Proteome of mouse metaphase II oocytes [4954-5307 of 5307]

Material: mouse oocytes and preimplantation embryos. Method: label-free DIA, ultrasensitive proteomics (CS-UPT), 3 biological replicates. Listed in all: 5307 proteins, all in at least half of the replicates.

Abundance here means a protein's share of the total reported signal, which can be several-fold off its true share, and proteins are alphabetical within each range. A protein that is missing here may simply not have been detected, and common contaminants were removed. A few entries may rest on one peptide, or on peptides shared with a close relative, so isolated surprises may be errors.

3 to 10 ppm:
symbol	name
Aacs	Acetoacetyl-CoA synthetase
Abcd1	ATP-binding cassette sub-family D member 1
Adi1	Acireductone dioxygenase
Alg11	GDP-Man:Man(3)GlcNAc(2)-PP-Dol alpha-1,2-mannosyltransferase
Alg14	UDP-N-acetylglucosamine transferase subunit ALG14
Ank3	Ankyrin-3
Ankrd11	Ankyrin repeat domain-containing protein 11
Apbb1	Amyloid beta precursor protein binding family B member 1
Arrdc2	Arrestin domain-containing protein 2
B9d1	B9 domain-containing protein 1
Bcr	Breakpoint cluster region protein
Bltp3b	Bridge-like lipid transfer protein family member 3B
Bop1	Ribosome biogenesis protein BOP1
Brwd3	Bromodomain and WD repeat-containing protein 3
Btc	Probetacellulin
Bysl	Bystin
Cbfb	Core-binding factor subunit beta
Ccnb2	G2/mitotic-specific cyclin-B2
Cd63	CD63 antigen
Cdh17	Cadherin-17
Cdk12	Cyclin-dependent kinase 12
Cdkal1	Threonylcarbamoyladenosine tRNA methylthiotransferase
Cdyl	Chromodomain Y-like protein
Cep70	Centrosomal protein of 70 kDa
Cep72	Centrosomal protein of 72 kDa
Champ1	Chromosome alignment-maintaining phosphoprotein 1
Chchd1	Small ribosomal subunit protein mS37
Chd8	Chromodomain-helicase-DNA-binding protein 8
Cnnm2	Metal transporter CNNM2
Col7a1	Collagen alpha-1(VII) chain
Commd1	COMM domain-containing protein 1
Cops9	COP9 signalosome complex subunit 9
Coq8b	Atypical kinase COQ8B, mitochondrial
Cox7c	Cytochrome c oxidase subunit 7C, mitochondrial
Cpd	Carboxypeptidase D
Cpsf7	Cleavage and polyadenylation specificity factor subunit 7
Ctsh	Pro-cathepsin H
Cyria	CYFIP-related Rac1 interactor A
Dag1	Dystroglycan 1
Dguok	Deoxyguanosine kinase, mitochondrial
Dnajb9	DnaJ homolog subfamily B member 9
Dph2	2-(3-amino-3-carboxypropyl)histidine synthase subunit 2
Dst	Dystonin
Dus1l	tRNA-dihydrouridine(16/17) synthase [NAD(P)(+)]-like
Dyrk1a	Dual specificity tyrosine-phosphorylation-regulated kinase 1A
Elp4	Elongator complex protein 4
Emc4	ER membrane protein complex subunit 4
Epb41l1	Band 4.1-like protein 1
Epb41l4b	Band 4.1-like protein 4B
Epha4	Ephrin type-A receptor 4
Errfi1	ERBB receptor feedback inhibitor 1
Fndc3a	Fibronectin type-III domain-containing protein 3A
Fpgt	Fucose-1-phosphate guanylyltransferase
Gamt	Guanidinoacetate N-methyltransferase
Gli3	Transcriptional activator GLI3
Gne	Bifunctional UDP-N-acetylglucosamine 2-epimerase/N-acetylmannosamine kinase
Gpatch2	G patch domain-containing protein 2
Gpbp1	Vasculin
Gtf2e1	General transcription factor IIE subunit 1
Gtf2e2	General transcription factor IIE subunit 2
H2-K1	H-2 class I histocompatibility antigen, K-D alpha chain
H2ax	Histone H2AX
H2bc18	Histone H2B type 2-B
Hcn4	Potassium/sodium hyperpolarization-activated cyclic nucleotide-gated channel 4
Heatr5b	HEAT repeat-containing protein 5B
Hook2	Protein Hook homolog 2
Hrob	Homologous recombination OB-fold protein
Iba57	Iron-sulfur cluster assembly factor IBA57, mitochondrial
Ice2	Little elongation complex subunit 2
Ilk	Scaffold protein ILK
Ilrun	Protein ILRUN
Ints1	Integrator complex subunit 1
Ints12	Integrator complex subunit 12
Ints14	Integrator complex subunit 14
Itga2	Integrin alpha-2
Jarid2	Protein Jumonji
Kdm5c	Lysine-specific demethylase 5C
Khnyn	Protein KHNYN
Kif18a	Kinesin-like protein KIF18A
Klc3	Kinesin light chain 3
Lamc1	Laminin subunit gamma-1
Ldb1	LIM domain-binding protein 1
Limd2	LIM domain-containing protein 2
Lmbrd2	G-protein coupled receptor-associated protein LMBRD2
Lrp6	Low-density lipoprotein receptor-related protein 6
Lrrc8b	Volume-regulated anion channel subunit LRRC8B
Mapkbp1	Mitogen-activated protein kinase-binding protein 1
Mcm10	Protein MCM10 homolog
Med10	Mediator of RNA polymerase II transcription subunit 10
Med11	Mediator of RNA polymerase II transcription subunit 11
Med31	Mediator of RNA polymerase II transcription subunit 31
Mrpl10	Large ribosomal subunit protein uL10m
Mrpl35	Large ribosomal subunit protein bL35m
Mrpl44	Large ribosomal subunit protein mL44
Mrpl48	Large ribosomal subunit protein mL48
Mrpl49	Large ribosomal subunit protein mL49
Mrps15	Small ribosomal subunit protein uS15m
Mrps18c	Small ribosomal subunit protein bS18m
Mrps21	Small ribosomal subunit protein bS21m
Mrs2	Magnesium transporter MRS2 homolog, mitochondrial
Msl3	MSL complex subunit 3
Mtnd5	NADH-ubiquinone oxidoreductase chain 5
Myadm	Myeloid-associated differentiation marker
Myo1d	Unconventional myosin-Id
Myo1e	Unconventional myosin-Ie
Nde1	Nuclear distribution protein nudE homolog 1
Nek9	Serine/threonine-protein kinase Nek9
Nisch	Nischarin
Notch2	Neurogenic locus notch homolog protein 2
Nsmce1	Non-structural maintenance of chromosomes element 1 homolog
Nt5m	5'(3')-deoxyribonucleotidase, mitochondrial
Nubp1	Cytosolic Fe-S cluster assembly factor NUBP1
Ostm1	Osteopetrosis-associated transmembrane protein 1
Oxct2b/Oxct2a	Succinyl-CoA:3-ketoacid coenzyme A transferase 2B, mitochondrial
Palb2	Partner and localizer of BRCA2
Pdrg1	p53 and DNA damage-regulated protein 1
Phf8	Histone lysine demethylase PHF8
Pias4	E3 SUMO-protein ligase PIAS4
Pkn1	Serine/threonine-protein kinase N1
Pkn2	Serine/threonine-protein kinase N2
Plbd1	Phospholipase B-like 1
Plcg2	1-phosphatidylinositol 4,5-bisphosphate phosphodiesterase gamma-2
Pno1	RNA-binding protein PNO1
Pola1	DNA polymerase alpha catalytic subunit
Polr3f	DNA-directed RNA polymerase III subunit RPC6
Pou5f1	POU domain, class 5, transcription factor 1
Ppp1r13l	RelA-associated inhibitor
Ppt1	Palmitoyl-protein thioesterase 1
Prim1	DNA primase small subunit
Prkacb	cAMP-dependent protein kinase catalytic subunit beta
Prrc1	Protein PRRC1
Ptprj	Receptor-type tyrosine-protein phosphatase eta
Pus10	tRNA pseudouridine synthase Pus10
Q922M7	Ashwin
Rai14	Ankycorbin
Rbm44	RNA-binding protein 44
Rbm7	RNA-binding protein 7
Rbms2	RNA-binding motif, single-stranded-interacting protein 2
Rfesd	Rieske domain-containing protein
Ripk2	Receptor-interacting serine/threonine-protein kinase 2
Rmc1	Regulator of MON1-CCZ1 complex
Rmi1	RecQ-mediated genome instability protein 1
Rnaseh2a	Ribonuclease H2 subunit A
Rnaset2a/Rnaset2b	Ribonuclease T2-A
Rnf115	E3 ubiquitin-protein ligase RNF115
rp9	Retinitis pigmentosa 9 protein homolog
Rpap2	Putative RNA polymerase II subunit B1 CTD phosphatase Rpap2
Rpf1	Ribosome production factor 1
Rptor	Regulatory-associated protein of mTOR
Rsrc2	Arginine/serine-rich coiled-coil protein 2
Sdhaf1	Succinate dehydrogenase assembly factor 1, mitochondrial
Sec24a	Protein transport protein Sec24A
Selenos	Selenoprotein S
Serpini1	Neuroserpin
Setx	Probable helicase senataxin
Shoc1	Protein shortage in chiasmata 1 ortholog
Sirt6	NAD-dependent protein deacylase sirtuin-6
Ska1	SKA complex subunit 1
Slc25a32	Solute carrier family 25 member 32
Slc35b1	Solute carrier family 35 member B1
Slc9a1	Sodium/hydrogen exchanger 1
Smad2	Mothers against decapentaplegic homolog 2
Snap91	Clathrin coat assembly protein AP180
Spam1	Hyaluronidase PH-20
Src	Proto-oncogene tyrosine-protein kinase Src
Steep1	STING ER exit protein
Ston2	Stonin-2
Suds3	Sin3 histone deacetylase corepressor complex component SDS3
Tagln2	Transgelin-2
Tank	TRAF family member-associated NF-kappa-B activator
Thoc7	THO complex subunit 7 homolog
Tjp3	Tight junction protein ZO-3
Tle3	Transducin-like enhancer protein 3
Traf2	TNF receptor-associated factor 2
Traip	E3 ubiquitin-protein ligase TRAIP
Trmt2a	tRNA (uracil-5-)-methyltransferase homolog A
Trmt6	tRNA (adenine(58)-N(1))-methyltransferase non-catalytic subunit TRM6
Tsc2	Tuberin
Tspan7	Tetraspanin-7
Tti1	TELO2-interacting protein 1 homolog
Tyro3	Tyrosine-protein kinase receptor TYRO3
Ung	Uracil-DNA glycosylase
Vps26c	Vacuolar protein sorting-associated protein 26C
Vps28	Vacuolar protein sorting-associated protein 28 homolog
Vps33a	Vacuolar protein sorting-associated protein 33A
Wdfy1	WD repeat and FYVE domain-containing protein 1
Wdr12	Ribosome biogenesis protein WDR12
Wdr3	WD repeat-containing protein 3
Wdr41	WD repeat-containing protein 41
Wdr46	WD repeat-containing protein 46
Yju2	Splicing factor YJU2
Ylpm1	YLP motif-containing protein 1
Zfyve26	Zinc finger FYVE domain-containing protein 26
Zmym2	Zinc finger MYM-type protein 2
Znf511	Zinc finger protein 511

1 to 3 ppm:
gene	name
Aftph	Aftiphilin
Aldh18a1	Delta-1-pyrroline-5-carboxylate synthase
Arxes1/Arxes2	Adipocyte-related X-chromosome expressed sequence 1
Asxl1	Polycomb group protein ASXL1
Atg4a	Cysteine protease ATG4A
Atp2c2	Calcium-transporting ATPase type 2C member 2
Atr	Serine/threonine-protein kinase ATR
Atxn7	Ataxin-7
Blm	RecQ-like DNA helicase BLM
Brpf3	Bromodomain and PHD finger-containing protein 3
Bud31	Protein BUD31 homolog
Ccdc174	Coiled-coil domain-containing protein 174
Ccdc88c	Protein Daple
Ccnl1	Cyclin-L1
Cdc123	Translation initiation factor eIF2 assembly protein
Cenpn	Centromere protein N
Cep95	Centrosomal protein of 95 kDa
Clic1	Chloride intracellular channel protein 1
Cmtm6	CKLF-like MARVEL transmembrane domain-containing protein 6
Cntrob	Centrobin
Creg1	Protein CREG1
Ctu2	Cytoplasmic tRNA 2-thiolation protein 2
Cxxc1	CXXC-type zinc finger protein 1
Dcp2	m7GpppN-mRNA hydrolase
Dctn5	Dynactin subunit 5
Dnajc17	DnaJ homolog subfamily C member 17
Dpf3	Zinc finger protein DPF3
Dus3l	tRNA-dihydrouridine(47) synthase [NAD(P)(+)]-like
Elof1	Transcription elongation factor 1 homolog
Elovl1	Very long chain fatty acid elongase 1
Ercc2	General transcription and DNA repair factor IIH helicase subunit XPD
Fam169a	Soluble lamin-associated protein of 75 kDa
Fam199x	Protein FAM199X
Fancd2	Fanconi anemia group D2 protein homolog
Fbxl12	F-box/LRR-repeat protein 12
Fmn2	Formin-2
Gabpa	GA-binding protein alpha chain
Gata4	Transcription factor GATA-4
Gpr68	G-protein coupled receptor 68
Gtf2h1	General transcription factor IIH subunit 1
Gtf2h3	General transcription factor IIH subunit 3
Haus2	HAUS augmin-like complex subunit 2
Hif1a	Hypoxia-inducible factor 1-alpha
Hip1	Huntingtin-interacting protein 1
Hp1bp3	Heterochromatin protein 1-binding protein 3
Idh2	Isocitrate dehydrogenase [NADP], mitochondrial
Katnb1	Katanin p80 WD40 repeat-containing subunit B1
Katnbl1	KATNB1-like protein 1
Klc4	Kinesin light chain 4
Krtcap2	Dolichyl-diphosphooligosaccharide--protein glycosyltransferase subunit KCP2
Lage3	EKC/KEOPS complex subunit Lage3
Leprot	Leptin receptor gene-related protein
LRWD1	Leucine-rich repeat and WD repeat-containing protein 1
Lsp1	Lymphocyte-specific protein 1
Ltn1	E3 ubiquitin-protein ligase listerin
Mael	Protein maelstrom homolog
Med14	Mediator of RNA polymerase II transcription subunit 14
Med21	Mediator of RNA polymerase II transcription subunit 21
Mettl5	rRNA N(6)-adenosine-methyltransferase METTL5
Mfsd14b	Hippocampus abundant transcript-like protein 1
Mfsd9	Major facilitator superfamily domain-containing protein 9
Mga	MAX gene-associated protein
Mocs1	Molybdenum cofactor biosynthesis protein 1
Mpo	Myeloperoxidase
Mpp7	MAGUK p55 subfamily member 7
Mrpl16	Large ribosomal subunit protein uL16m
Mrpl34	Large ribosomal subunit protein bL34m
Mrpl42	Large ribosomal subunit protein mL42
Ncbp3	Nuclear cap-binding protein subunit 3
Ndufb1	NADH dehydrogenase [ubiquinone] 1 beta subcomplex subunit 1
Nelfb	Negative elongation factor B
Nelfcd	Negative elongation factor D
Nfkb2	Nuclear factor NF-kappa-B p100 subunit
Nol8	Nucleolar protein 8
Nxt1	NTF2-related export protein 1
Pawr	PRKC apoptosis WT1 regulator protein
Pi4ka	Phosphatidylinositol 4-kinase alpha
Pla2g4a	Cytosolic phospholipase A2
Plpp6	Polyisoprenoid diphosphate/phosphate phosphohydrolase PLPP6
Poll	DNA polymerase lambda
Polr3c	DNA-directed RNA polymerase III subunit RPC3
Pradc1	Protease-associated domain-containing protein 1
Prex1	Phosphatidylinositol 3,4,5-trisphosphate-dependent Rac exchanger 1 protein
Prkd2	Serine/threonine-protein kinase D2
Ptdss2	Phosphatidylserine synthase 2
Pum2	Pumilio homolog 2
Rab31	Ras-related protein Rab-31
Rad51c	DNA repair protein RAD51 homolog 3
Rbm4	RNA-binding protein 4
Rgs17	Regulator of G-protein signaling 17
Rnf10	E3 ubiquitin-protein ligase RNF10
Rtf2	Replication termination factor 2
Rtn1	Reticulon-1
Rufy2	RUN and FYVE domain-containing protein 2
Rybp	RING1 and YY1-binding protein
Sbno1	Protein strawberry notch homolog 1
Sepsecs	O-phosphoseryl-tRNA(Sec) selenium transferase
Serpinb2	Plasminogen activator inhibitor 2, macrophage
Shroom3	Protein Shroom3
Slc25a38	Mitochondrial glycine transporter
Slc7a8	Large neutral amino acids transporter small subunit 2
Smad4	Mothers against decapentaplegic homolog 4
Smad5	Mothers against decapentaplegic homolog 5
Smg5	Nonsense-mediated mRNA decay factor SMG5
Smg6	Telomerase-binding protein EST1A
Smim12	Small integral membrane protein 12
Sos1	Son of sevenless homolog 1
Stat1	Signal transducer and activator of transcription 1
Stat2	Signal transducer and activator of transcription 2
Tab2	TGF-beta-activated kinase 1 and MAP3K7-binding protein 2
Tab3	TGF-beta-activated kinase 1 and MAP3K7-binding protein 3
Taf1	Transcription initiation factor TFIID subunit 1
Taf10	Transcription initiation factor TFIID subunit 10
Taf4b	Transcription initiation factor TFIID subunit 4B
Timm8b	Mitochondrial import inner membrane translocase subunit Tim8 B
Tmem106c	Transmembrane protein 106C
Tmem186	Transmembrane protein 186
Tmtc3	Protein O-mannosyl-transferase TMTC3
Tor1aip2	Torsin-1A-interacting protein 2, isoform IFRG15
Tpk1	Thiamine pyrophosphokinase 1
Trim71	E3 ubiquitin-protein ligase TRIM71
Tspan31	Tetraspanin-31
Ttf2	Transcription termination factor 2
Txnl4a	Thioredoxin-like protein 4A
Ubiad1	UbiA prenyltransferase domain-containing protein 1
Ubn2	Ubinuclein-2
Unc79	Protein unc-79 homolog
Uqcr11	Cytochrome b-c1 complex subunit 10
Usp1	Ubiquitin carboxyl-terminal hydrolase 1
Utp4	U3 small nucleolar RNA-associated protein 4 homolog
Znf330	Zinc finger protein 330
Znrf2	E3 ubiquitin-protein ligase ZNRF2

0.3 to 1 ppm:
gene	protein
Alas1	5-aminolevulinate synthase, non-specific, mitochondrial
Anxa1	Annexin A1
Arl15	ADP-ribosylation factor-like protein 15
As3mt	Arsenite methyltransferase
Ddx55	ATP-dependent RNA helicase DDX55
Dhx40	Probable ATP-dependent RNA helicase DHX40
Dus2	tRNA-dihydrouridine(20) synthase [NAD(P)+]-like
Dync2h1	Cytoplasmic dynein 2 heavy chain 1
Enpp3	Ectonucleotide pyrophosphatase/phosphodiesterase family member 3
Eri1	3'-5' exoribonuclease 1
Esrrb	Steroid hormone receptor ERR2
Lyn	Tyrosine-protein kinase Lyn
Man2b1	Lysosomal alpha-mannosidase
Nsmce2	E3 SUMO-protein ligase NSE2
Pecam1	Platelet endothelial cell adhesion molecule
Pnpla8	Calcium-independent phospholipase A2-gamma
Slc6a7	Sodium-dependent proline transporter
Stx3	Syntaxin-3
Stxbp5	Syntaxin-binding protein 5
Tk1	Thymidine kinase, cytosolic
Tlk2	Serine/threonine-protein kinase tousled-like 2
Tns3	Tensin-3
Trit1	tRNA dimethylallyltransferase
Vps37a	Vacuolar protein sorting-associated protein 37A

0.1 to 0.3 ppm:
gene	protein_name
Slc25a40	Mitochondrial glutathione transporter SLC25A40
Slx4	Structure-specific endonuclease subunit SLX4
Sra1	Steroid receptor RNA activator 1